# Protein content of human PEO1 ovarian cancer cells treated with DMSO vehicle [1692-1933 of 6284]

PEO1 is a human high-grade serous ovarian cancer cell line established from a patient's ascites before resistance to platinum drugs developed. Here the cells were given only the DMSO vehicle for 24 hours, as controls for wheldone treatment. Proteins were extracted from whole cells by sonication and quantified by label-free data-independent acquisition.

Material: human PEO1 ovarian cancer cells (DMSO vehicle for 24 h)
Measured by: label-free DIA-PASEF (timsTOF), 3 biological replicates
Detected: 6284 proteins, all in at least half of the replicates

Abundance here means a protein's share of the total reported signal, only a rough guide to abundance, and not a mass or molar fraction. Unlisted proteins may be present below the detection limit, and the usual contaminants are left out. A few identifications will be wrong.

1692. KPNA4 [100 ppm]
1693. ARHGAP1 [100 ppm]
1694. BAIAP2 [100 ppm]
1695. PARL [100 ppm]
1696. TUBB2A [100 ppm]
1697. CTNNBL1 [100 ppm]
1698. VRK1 [100 ppm]
1699. BUB3 [100 ppm]
1700. HDAC1 [100 ppm]
1701. RPS6KA1 [100 ppm]
1702. AHNAK2 [100 ppm]
1703. VPS29 [100 ppm]
1704. TMED2 [100 ppm]
1705. PRRC1 [100 ppm]
1706. CAPZB [99 ppm]
1707. SRP72 [99 ppm]
1708. MFF [99 ppm]
1709. CSTF1 [99 ppm]
1710. MPHOSPH8 [99 ppm]
1711. TMED4 [99 ppm]
1712. NANS [99 ppm]
1713. ARL1 [99 ppm]
1714. SLC25A46 [99 ppm]
1715. BCAS2 [99 ppm]
1716. COPZ1 [99 ppm]
1717. TMEM167A [99 ppm]
1718. COPG1 [99 ppm]
1719. PPOX [99 ppm]
1720. FAM136A [98 ppm]
1721. TMEM160 [98 ppm]
1722. BRI3BP [98 ppm]
1723. PLIN3 [98 ppm]
1724. MBD2 [98 ppm]
1725. ACSL1 [98 ppm]
1726. FAM120A [98 ppm]
1727. PSAT1 [98 ppm]
1728. SEC13 [98 ppm]
1729. PSMD3 [98 ppm]
1730. NSUN2 [98 ppm]
1731. CAD [98 ppm]
1732. KMT2D [98 ppm]
1733. CKAP5 [98 ppm]
1734. MAK16 [98 ppm]
1735. RYBP [97 ppm]
1736. HLA-G [97 ppm]
1737. MRPS12 [97 ppm]
1738. OPA3 [97 ppm]
1739. NEDD4 [97 ppm]
1740. COL6A3 [97 ppm]
1741. PON2 [97 ppm]
1742. COQ5 [97 ppm]
1743. AGRN [97 ppm]
1744. NAA15 [97 ppm]
1745. MTUS1 [97 ppm]
1746. EBNA1BP2 [97 ppm]
1747. RRP1B [97 ppm]
1748. MTIF2 [97 ppm]
1749. FLII [97 ppm]
1750. MYG1 [97 ppm]
1751. EEF1A2 [97 ppm]
1752. CXXC1 [97 ppm]
1753. ZFPL1 [97 ppm]
1754. UPF1 [97 ppm]
1755. EARS2 [97 ppm]
1756. SEPTIN2 [96 ppm]
1757. PWP1 [96 ppm]
1758. ZC3H11A [96 ppm]
1759. KTN1 [96 ppm]
1760. APPL1 [96 ppm]
1761. MECP2 [96 ppm]
1762. SPTLC2 [96 ppm]
1763. LARS2 [96 ppm]
1764. TXNL1 [96 ppm]
1765. TOR1AIP1 [96 ppm]
1766. TBC1D4 [96 ppm]
1767. HSPH1 [96 ppm]
1768. AIP [96 ppm]
1769. CHAF1B [96 ppm]
1770. STEAP3 [96 ppm]
1771. PSMD11 [96 ppm]
1772. SSR3 [95 ppm]
1773. NEDD8 [95 ppm]
1774. NOP9 [95 ppm]
1775. RAB6D/RAB6C [95 ppm]
1776. ALDH4A1 [95 ppm]
1777. NOP53 [95 ppm]
1778. LAS1L [95 ppm]
1779. UTP11 [95 ppm]
1780. LSS [95 ppm]
1781. DNAJC9 [95 ppm]
1782. ECSIT [95 ppm]
1783. EPHB3 [95 ppm]
1784. MARCHF5 [95 ppm]
1785. CPSF6 [95 ppm]
1786. CETN2 [94 ppm]
1787. BAIAP2L1 [94 ppm]
1788. PIGK [94 ppm]
1789. GDAP1 [94 ppm]
1790. NLRX1 [94 ppm]
1791. KMT2A [94 ppm]
1792. MRPL1 [94 ppm]
1793. PAIP1 [94 ppm]
1794. TMEM87A [94 ppm]
1795. TPD52 [94 ppm]
1796. B4GALT1 [94 ppm]
1797. ARMC1 [94 ppm]
1798. NUSAP1 [94 ppm]
1799. POLR2A [94 ppm]
1800. NDUFB6 [94 ppm]
1801. ERBIN [93 ppm]
1802. PYGB [93 ppm]
1803. PI4K2A [93 ppm]
1804. GPRC5A [93 ppm]
1805. HNRNPH2 [93 ppm]
1806. RBX1 [93 ppm]
1807. THOC2 [93 ppm]
1808. NFU1 [93 ppm]
1809. NADK2 [93 ppm]
1810. PSMB2 [93 ppm]
1811. SDHAF2 [93 ppm]
1812. LSM8 [93 ppm]
1813. FDFT1 [93 ppm]
1814. HOOK1 [93 ppm]
1815. CAPRIN1 [93 ppm]
1816. ACOT7 [92 ppm]
1817. RAB5B [92 ppm]
1818. CMAS [92 ppm]
1819. PNPLA6 [92 ppm]
1820. FASTKD2 [92 ppm]
1821. NUDCD2 [92 ppm]
1822. USP7 [92 ppm]
1823. TBC1D2B [92 ppm]
1824. ZMYND8 [92 ppm]
1825. FADS2 [92 ppm]
1826. NUP153 [92 ppm]
1827. MCCC1 [92 ppm]
1828. EED [92 ppm]
1829. THOC3 [92 ppm]
1830. STAU1 [92 ppm]
1831. IGF2BP2 [92 ppm]
1832. PPIL1 [92 ppm]
1833. TDRKH [92 ppm]
1834. SPATA20 [92 ppm]
1835. TARS1 [92 ppm]
1836. VWA8 [92 ppm]
1837. POGZ [92 ppm]
1838. DDT [92 ppm]
1839. PSMA4 [92 ppm]
1840. SCAMP3 [92 ppm]
1841. NSMCE3 [92 ppm]
1842. NUP37 [91 ppm]
1843. ABI1 [91 ppm]
1844. HAX1 [91 ppm]
1845. SLC4A7 [91 ppm]
1846. NRAP [91 ppm]
1847. PLRG1 [91 ppm]
1848. PPFIA1 [91 ppm]
1849. PPAN [91 ppm]
1850. ETHE1 [91 ppm]
1851. RBM42 [91 ppm]
1852. ERLIN2 [90 ppm]
1853. KHDRBS3 [90 ppm]
1854. SDR39U1 [90 ppm]
1855. RAB25 [90 ppm]
1856. DDX49 [90 ppm]
1857. RIT1 [90 ppm]
1858. PSMC6 [90 ppm]
1859. EXOSC4 [90 ppm]
1860. DIMT1 [90 ppm]
1861. RAB31 [90 ppm]
1862. GORASP2 [90 ppm]
1863. TAPBP [90 ppm]
1864. NFIC [90 ppm]
1865. HARS1 [90 ppm]
1866. FLNC [90 ppm]
1867. WARS1 [90 ppm]
1868. DNM2 [89 ppm]
1869. CLTB [89 ppm]
1870. REEP4 [89 ppm]
1871. PRPF31 [89 ppm]
1872. SYNGR2 [89 ppm]
1873. KIAA2013 [89 ppm]
1874. DDX28 [89 ppm]
1875. PLXNB2 [89 ppm]
1876. AIMP2 [89 ppm]
1877. IGFBP6 [89 ppm]
1878. PPP2CA [89 ppm]
1879. ZFP36L2 [88 ppm]
1880. MCTP2 [88 ppm]
1881. EMC2 [88 ppm]
1882. CAP1 [88 ppm]
1883. GNPAT [88 ppm]
1884. CRNKL1 [88 ppm]
1885. CHAMP1 [88 ppm]
1886. PIP4P1 [88 ppm]
1887. MCM4 [88 ppm]
1888. CAST [88 ppm]
1889. UBE2L3 [88 ppm]
1890. PTRH2 [88 ppm]
1891. PRPF38B [88 ppm]
1892. SHTN1 [88 ppm]
1893. CWC22 [88 ppm]
1894. POLR1A [88 ppm]
1895. POLR1E [88 ppm]
1896. GTPBP6 [88 ppm]
1897. AGPAT2 [88 ppm]
1898. DNAJC3 [87 ppm]
1899. MT-ND4 [87 ppm]
1900. PPA2 [87 ppm]
1901. GATB [87 ppm]
1902. G3BP2 [87 ppm]
1903. USO1 [87 ppm]
1904. HS2ST1 [87 ppm]
1905. PPP1R9B [87 ppm]
1906. SF3A2 [87 ppm]
1907. PEF1 [87 ppm]
1908. GCSH [87 ppm]
1909. MMAB [87 ppm]
1910. TMT1B [87 ppm]
1911. TWF1 [87 ppm]
1912. PAM16 [87 ppm]
1913. NIT2 [87 ppm]
1914. RDH10 [87 ppm]
1915. PSMB5 [86 ppm]
1916. BID [86 ppm]
1917. ERGIC2 [86 ppm]
1918. ATP6V1D [86 ppm]
1919. NDUFA7 [86 ppm]
1920. TMPPE [86 ppm]
1921. URB1 [86 ppm]
1922. PRMT1 [86 ppm]
1923. SF3B6 [86 ppm]
1924. VAMP7 [86 ppm]
1925. NT5DC3 [86 ppm]
1926. PPHLN1 [86 ppm]
1927. PDZD11 [86 ppm]
1928. COL12A1 [86 ppm]
1929. TUBB3 [86 ppm]
1930. MGA [86 ppm]
1931. HTRA2 [86 ppm]
1932. MIA3 [85 ppm]
1933. SSB [85 ppm]